**Ndufaf4, NADH dehydrogenase [ubiquinone] 1 alpha subcomplex assembly factor 4 in Mus musculus**

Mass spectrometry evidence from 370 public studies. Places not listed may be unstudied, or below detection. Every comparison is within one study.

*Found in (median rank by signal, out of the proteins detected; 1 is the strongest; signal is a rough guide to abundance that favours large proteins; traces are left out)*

left ventricle; #740 of 4800 (5 studies, 670 to 1100)
colon epithelium (Mus musculus with Citrobacter rodentium); #860 of 6300 (1 study)
right ventricle; #800 of 4800 (4 studies, 680 to 1000)
heart left ventricle; #870 of 4600 (4 studies, 590 to 960)
cardiomyocytes; #590 of 1800 (3 studies, 520 to 680)
kidney tubules; #1100 of 6100 (2 studies, 1000 to 1200)
heart; #900 of 3700 (31 studies, middle half 590 to 1100)
left atrium; #1100 of 5300 (2 studies, 750 to 1400)
hippocampal neurons; #1400 of 8000 (1 study)
right atrium; #1200 of 5500 (2 studies, 800 to 1600)
adipose tissue; #1300 of 6500 (1 study)
diaphragm; #1300 of 6100 (1 study)
mini-oocytes; #1300 of 6000 (1 study)
heart infarct border zone; #1000 of 2900 (1 study)
hepatocytes; #1400 of 5300 (4 studies, 730 to 1700)
gastric epithelial cells; #1300 of 4400 (1 study)
muscle-tendon junction; #1100 of 3400 (1 study)
cortex; #1600 of 6700 (1 study)
skeletal muscle fibers; #840 of 1800 (1 study)
soleus muscle; #1400 of 4800 (5 studies, 1200 to 1800)
colon epithelial cells; #1500 of 5800 (4 studies, 1100 to 2100)
muscle; #1300 of 3500 (1 study)
full-grown oocytes; #1400 of 4200 (1 study)
astrocytes; #1700 of 6200 (1 study)
hepatoma cells; #2100 of 8600 (1 study)
immortalized bone marrow-derived macrophages; #1800 of 6300 (1 study)
pancreas; #1900 of 7000 (3 studies, 1900 to 2400)
brown adipose tissue; #1600 of 4600 (9 studies, middle half 1300 to 1600)
hypothalamus; #1900 of 6700 (4 studies, 1500 to 2300)
primary hepatocytes; #1700 of 4900 (2 studies, 1500 to 1800)
kidney; #1900 of 5500 (20 studies, middle half 1500 to 2200)
Neuro-2a cells; #2300 of 7200 (2 studies, 1800 to 2700)
MIN6 cells; #2400 of 8300 (1 study)
tendon; #1600 of 3600 (1 study)
skeletal muscle; #1700 of 3700 (10 studies, middle half 1200 to 2100)
J774A.1 cells; #2100 of 5900 (1 study)
prefrontal cortex; #2100 of 5600 (4 studies, 1400 to 3100)
oocytes and preimplantation embryos; #1500 of 2600 (1 study)
quadriceps muscle; #1800 of 4200 (2 studies, 1400 to 2300)
liver; #2100 of 5200 (62 studies, middle half 1800 to 2400)
late 2-cell embryo; #2100 of 5200 (2 studies, 1600 to 2600)
B16-F10 cells; #2500 of 7400 (1 study)
hematopoietic progenitor cells; #2400 of 6600 (1 study)
primary neurons; #2800 of 9200 (1 study)
gastrocnemius muscle; #1900 of 4100 (3 studies, 1700 to 2000)
morula; #2000 of 4300 (2 studies, 1700 to 2200)
cultured hippocampal neurons; #2000 of 4400 (1 study)
late 1-cell embryo; #2200 of 5200 (2 studies, 1500 to 2900)
hippocampus; #2200 of 5100 (22 studies, middle half 1800 to 2800)
superior mesenteric artery; #1500 of 2400 (1 study)
Hoxb8-derived macrophages; #2200 of 5100 (2 studies, 2000 to 2500)
brain; #2400 of 6000 (27 studies, middle half 1900 to 2600)
kidney glomerulus; #2900 of 8800 (1 study)
large intestine; #2700 of 7300 (1 study)
ventral tegmental area; #1800 of 3200 (1 study)
Purkinje cells; #1600 of 2600 (1 study)
spinal cord stem cell cultures; #2800 of 7700 (1 study)
thoracic aorta; #2900 of 7900 (1 study)
cerebellum; #2600 of 6200 (4 studies, 2300 to 2900)
striatum; #2500 of 5700 (5 studies, 1700 to 3200)
intestinal epithelial cells; #2800 of 7300 (1 study)
glomeruli; #3300 of 9700 (1 study)
hippocampal CA pyramidal cell layer; #2100 of 3800 (1 study)
brain endothelial cells; #2500 of 5500 (3 studies, 1700 to 2800)
small intestine epithelium; #2400 of 4900 (1 study)
dentate gyrus granule cell layer; #2100 of 3700 (1 study)
liver-recruited macrophages; #2300 of 4600 (1 study)
B cells; #2700 of 6000 (3 studies, 1700 to 3800)
thalamus; #3200 of 8800 (1 study)
neural retina; #2600 of 5300 (1 study)
MII oocytes; #2600 of 5200 (2 studies, 1800 to 3400)
dorsal root ganglion; #3200 of 7900 (3 studies, 2400 to 4200)
mixed forebrain culture; #2100 of 3300 (1 study)
CD4+ T cells; #3100 of 7100 (5 studies, 1800 to 4200)
Hepa 1-6 cells; #3300 of 7800 (1 study)
gonadal adipose tissue; #3000 of 6400 (1 study)
Th2 cells; #3200 of 7200 (2 studies, 2600 to 3800)
RAW264.7 cells; #2800 of 5700 (2 studies, 2000 to 3700)
cortical neurons; #3100 of 6900 (3 studies, 2400 to 4100)
intestine; #3300 of 7600 (3 studies, 2400 to 4000)
tibialis anterior muscle; #2100 of 3000 (1 study)
forebrain; #3300 of 7600 (1 study)
colon; #3600 of 8800 (3 studies, 3400 to 4700)
cerebral cortex; #3100 of 6700 (8 studies, middle half 2600 to 3400)
Hoxb8 progenitor cells; #2600 of 4800 (1 study)
glomerulus; #2500 of 4200 (3 studies, 2300 to 4400)
BMA3.1A7 cells; #2900 of 5500 (1 study)
lung fibroblasts; #3300 of 7100 (1 study)
oocytes; #2800 of 4700 (2 studies, 2300 to 3200)
stomach; #3600 of 7700 (3 studies, 2000 to 5300)
microglia; #3200 of 6300 (3 studies, 2600 to 3700)
BV-2 cells; #3500 of 7100 (2 studies, 3400 to 3600)
retina; #2800 of 4800 (7 studies, 1400 to 4300)
small intestine; #3200 of 6000 (2 studies, 2500 to 3800)
bone marrow inflammatory monocytes; #3400 of 6700 (1 study)
Paneth cells; #2800 of 4600 (1 study)
Paneth cells (Mus musculus with Salmonella enterica); #2800 of 4600 (1 study)
corpus callosum; #3000 of 5100 (2 studies, 2800 to 3200)
ML-1 cells; #3500 of 7000 (1 study)
splenic red pulp macrophages; #3400 of 6400 (1 study)
pancreatic islets; #3600 of 7200 (4 studies, 3200 to 4000)
subcutaneous adipose tissue; #4000 of 8700 (1 study)
Th17 cells; #3400 of 6000 (1 study)
tenocytes; #3500 of 6200 (1 study)
visceral adipose tissue; #4100 of 8700 (1 study)
testis; #4100 of 8600 (3 studies, 3000 to 5900)
spinal cord neural stem cells; #3300 of 5400 (1 study)
lung; #3700 of 6800 (8 studies, middle half 3200 to 4600)
frontal cortex; #3000 of 4200 (1 study)
spleen; #4100 of 8100 (5 studies, 2900 to 5500)
subcutaneous white adipose tissue; #3900 of 7100 (2 studies, 3000 to 4700)
forebrain excitatory neurons; #3200 of 4700 (1 study)
B16 cells; #3500 of 5600 (1 study)
nucleus accumbens; #3400 of 5400 (1 study)
lymph node T cells; #3900 of 7000 (1 study)
embryonic stem cells; #3900 of 7000 (8 studies, middle half 3400 to 4200)
sciatic nerve; #3900 of 6800 (2 studies, 3600 to 4200)
embryonic cerebral cortex; #3700 of 6200 (2 studies, 3500 to 3900)
Ba/F3 cells; #3600 of 5700 (1 study)
colon (Mus musculus with Citrobacter rodentium); #3300 of 4700 (1 study)
activated splenocytes; #3400 of 5000 (1 study)
CD8+ T cells; #4000 of 6900 (6 studies, 2200 to 4200)
fibroblasts; #4300 of 7900 (1 study)
NSC-34 cells; #3900 of 6300 (1 study)
embryonic fibroblasts; #4100 of 6900 (7 studies, 2200 to 4800)
gonadal white adipocytes; #4300 of 7600 (1 study)
marginal zone B cells; #3400 of 4900 (1 study)
splenic marginal zone B cells; #3400 of 4900 (1 study)
peritoneal macrophages; #4000 of 6800 (1 study)
T cells; #3800 of 6100 (1 study)
posterior presomitic mesoderm; #4300 of 7400 (1 study)
bone marrow; #4300 of 7600 (2 studies, 4000 to 4700)
cardiac outflow tract; #4000 of 6200 (1 study)
bone marrow-derived macrophages; #4300 of 7200 (2 studies, 3800 to 4800)
pluripotent stem cells; #4300 of 7000 (1 study)
anterior presomitic mesoderm; #4400 of 7500 (1 study)
small cell lung cancer cells; #4000 of 5700 (1 study)
somites; #4700 of 7500 (1 study)
cultured microglia; #4500 of 7000 (1 study)
NIH-3T3 cells; #4400 of 6800 (1 study)
cytotoxic T cells; #4400 of 6600 (1 study)
activated B cells; #4800 of 7800 (2 studies, 4100 to 5500)
forearm bone; #4400 of 6400 (1 study)
spermatocytes; #4700 of 7000 (1 study)
thymus; #5000 of 7900 (2 studies, 4500 to 5400)
mast cells; #4600 of 6600 (1 study)
spinal cord macrophages; #5400 of 8400 (1 study)
mammary xenograft tumor (Homo sapiens with Mus musculus); #5600 of 8100 (1 study)

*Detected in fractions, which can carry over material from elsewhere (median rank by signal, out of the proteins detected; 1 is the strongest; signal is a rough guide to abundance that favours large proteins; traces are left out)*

hippocampus, autophagic vesicles; #310 of 1800 (1 study)
heart, mitochondria; #350 of 1700 (4 studies, 210 to 410)
brain, mitochondria; #440 of 1900 (1 study)
heart, membranes; #630 of 3800 (2 studies, 230 to 1000)
brown adipose tissue, mitochondria; #610 of 2900 (2 studies, 310 to 910)
heart left ventricle, soluble fraction; #760 of 3800 (1 study)
brown adipocytes, mitochondria; #790 of 3200 (1 study)
hippocampus, synaptosomes; #1100 of 5300 (2 studies, 720 to 1400)
kidney, nuclear extract; #1300 of 7200 (1 study)
gastrocnemius muscle, soluble fraction; #1100 of 4300 (1 study)
liver, nuclear extract; #1400 of 6500 (1 study)
cerebral cortex, synaptosomes; #1600 of 8100 (1 study)
liver, cytoplasm; #1500 of 6600 (1 study)
bone marrow, membranes; #2400 of 8900 (1 study)

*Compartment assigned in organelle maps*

mitochondrion; cortical neurons, liver, E14TG2a cells

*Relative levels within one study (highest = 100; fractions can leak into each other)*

left ventricle 100, right ventricle 93, left atrium 44, right atrium 40
kidney 100, lung 6, spleen 5, thymus 2
BV-2 cells 100, cultured microglia 27, microglia 11
heart 100, brain 56, kidney 44, stomach 35, down to bone marrow 12
dorsal spinal cord 100, dorsal root ganglion 89, sciatic nerve 48, paw skin 16
fractions of 4T1 cells: blebbisomes 100, motile vesicles 98, 2800 g pellet 67, large extracellular vesicles 13, down to small extracellular vesicles 2

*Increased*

activated vs naive, in primary B cells from mouse lymph nodes: 1.9x (n=3)
voluntary wheel running vs sedentary, male mice at ZT4, in biceps femoris muscle of young mice: 1.6x (n=3)
4 weeks vs 1 week of age, in brain of C57BL/6J mice: 2.1x (n=9)
CD3/CD28 activation for 24 h vs non-stimulated, empty vector, in primary CD4+ T cells from mice transduced with an empty vector: 1.9x (n=4)
CD3/CD28 activation for 48 h vs non-stimulated, empty vector, in primary CD4+ T cells from mice transduced with an empty vector: 2.2x (n=4)
CYLD-deficient vs wild-type, day 3 of reprogramming, in mouse embryonic fibroblasts and early iPSC colonies during reprogramming with Yamanaka factors: 1.7x (n=3)
96 h vs 0 h, in mouse embryonic stem cell-derived gastruloids: 1.9x (n=3)
4 weeks vs 1 week of age, in kidney of C57BL/6J mice: 3.6x (n=10)
HPRT1 DsiRNA lipid nanoparticles vs no lipid nanoparticles, LDLR knockout, in liver of mice: 2.2x (n=3)
IMT vs vehicle, both on a chow diet, in liver tissue of adult male C57BL/6N mice on a chow diet: 1.6x (n=3)
IMT vs vehicle, both on a high-fat diet, in liver tissue of adult male C57BL/6N mice on a high-fat diet: 2.2x (n=3)
IMT vs vehicle, both on a chow diet, in ultrapure mitochondria isolated from liver of adult male C57BL/6N mice on a chow diet: 1.6x (n=3)
IMT vs vehicle, both on a high-fat diet, in ultrapure mitochondria isolated from liver of adult male C57BL/6N mice on a high-fat diet: 1.9x (n=3)
4 weeks vs 1 week of age, in liver of C57BL/6J mice: 4.3x (n=10)
siRNA knockdown vs negative control siRNA, in cultured NG2-positive pericytes from mouse skin: 1.7x (n=3)
24 h 2D culture of primary hepatocytes vs whole liver, in primary hepatocytes isolated from liver of adult male C57BL/6NTac mice and 2D-cultured vs liver of adult male C57BL/6NTac mice: 2.1x (n=8)
Mfn2 knockout vs control, at 8 weeks, in YFP-high sorted Purkinje neurons of mice: 1.9x (n=3)
cold (5 °C) vs thermoneutral (30 °C), 3 weeks, in subcutaneous white adipose tissue of male C57BL/6J mice: 3.6x (n=5)

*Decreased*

8-cell embryo vs 4-cell embryo, in mouse oocytes and preimplantation embryos: 1.6x (n=3)
Myc knockout vs control, in splenic follicular B cells from mice, sorted and activated in culture with anti-IgM and IL-4 for 24 h: 1.6x (n=3)
wild-type C. rodentium-attached cells (6 dpi) vs uninfected, in EpCAM+ colonic epithelial cells sorted from distal colon of C57BL/6 mice: 1.4x (n=3)
Usp30 knockout vs wild type, IL-2 maintained, in in vitro activated cytotoxic T lymphocytes from mouse, maintained in IL-2: 5.1x (n=4)
Usp30 knockout vs wild type, both restimulated with anti-CD3 for 4.5 h, in in vitro activated cytotoxic T lymphocytes from mouse, maintained in IL-2: 4x (n=4)
Usp30 knockout vs wild type, both restimulated with anti-CD3 for 4.5 h plus cycloheximide, in in vitro activated cytotoxic T lymphocytes from mouse, maintained in IL-2: 8.3x (n=4)
serum/LIF steady state vs 2iL ground state, in mouse E14Tg2a embryonic stem cells: quantified only in 2iL ground state (n=3)
epiblast-like stem cells (72 h) vs 2iL ground state, in mouse E14Tg2a embryonic stem cells: quantified only in 2iL ground state (n=3)
2iL to serum/LIF for 1 day vs 2iL, in mouse E14Tg2a embryonic stem cells: quantified only in 2iL ground state (n=3)
2iL to serum/LIF for 3 days vs 2iL, in mouse E14Tg2a embryonic stem cells: quantified only in 2iL ground state (n=3)
2iL to serum/LIF for 7 days vs 2iL, in mouse E14Tg2a embryonic stem cells: quantified only in 2iL ground state (n=3)
heterozygous Chchd10 mutant knock-in vs wild type, in heart tissue of mice: 2.3x (n=4)
AAV wild-type Rbm20 vs PBS, in wild-type mice, in hearts of mice: 1.4x (n=4)
Rbm20-R636Q homozygous (DCM) vs wild type, both given PBS, in hearts of mice: 1.5x (n=4)
Rbm20 P635L knock-in vs wild type, in NP-40 soluble fraction of left ventricles of 14-17 week old mice: 1.4x (n=6)
Rbm20 R636Q knock-in vs wild type, in NP-40 soluble fraction of left ventricles of 14-17 week old mice: 1.5x (n=6)
unilateral ureteral obstruction vs sham operation, in kidney of adult mice: 3.7x (n=5)
CCl4 vs olive oil control, in liver of male C57BL/6 mice: 1.4x (n=3)
high-fat diet with ethanol in drinking water vs untreated, in peptidisc membrane protein library from liver of mice: 2.1x (n=3)
IFN-γ and LPS (24 h) vs untreated, in mouse RAW264.7 macrophage cell line: 2x (n=3, technical repeats)
Pkp2 conditional knockout vs control, in right ventricle of mice: 1.4x (n=5)
smooth muscle-specific LRP1 knockout vs wild type, in superior mesenteric artery of 14-week-old mice: quantified only in wild type (n=4)

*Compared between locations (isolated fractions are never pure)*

MoVes vs small EVs, in extracellular vesicles from mouse 4T1 breast cancer cells: 56x higher (n=3)
MoVes vs large EVs, in extracellular vesicles from mouse 4T1 breast cancer cells: 6.6x higher (n=3)
kidney vs brain, in Mus musculus: 1.5x higher (n=2)
left atrium vs left ventricle, in heart tissue of mice: 2x lower (n=3)
liver vs brain, in Mus musculus: 1.5x higher (n=2)
lung vs kidney, in Mus musculus: 20x lower (n=3)
lung vs liver, in Mus musculus membranes: 2.7x lower (n=3)
lung vs liver, ZT7, in Mus musculus nuclear extract: 1.9x lower (n=3)
lung vs liver, ZT10, in Mus musculus nuclear extract: 4.5x lower (n=3)
right atrium vs right ventricle, in heart tissue of mice: 2.3x lower (n=3)
tendon vs central muscle, in soleus muscle of mice, dissected into parts: 2x lower (n=4)
tendon vs muscle-tendon junction, in soleus muscle of mice, dissected into parts: 1.8x lower (n=4)